Title: Drosophila melanogaster Protein kinase C, eye isozyme (inaC)

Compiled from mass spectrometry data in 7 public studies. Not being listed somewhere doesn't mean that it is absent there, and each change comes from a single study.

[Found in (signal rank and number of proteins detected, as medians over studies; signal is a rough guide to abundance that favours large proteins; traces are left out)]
- head [no. 210 of 4600 (4 studies, 140 to 290)]
- whole body [no. 1600 of 2500 (2 studies, 1200 to 1900)]

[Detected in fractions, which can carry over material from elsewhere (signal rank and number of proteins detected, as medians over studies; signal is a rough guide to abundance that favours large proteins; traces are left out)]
- brain, mitochondria [no. 440 of 2000 (1 study)]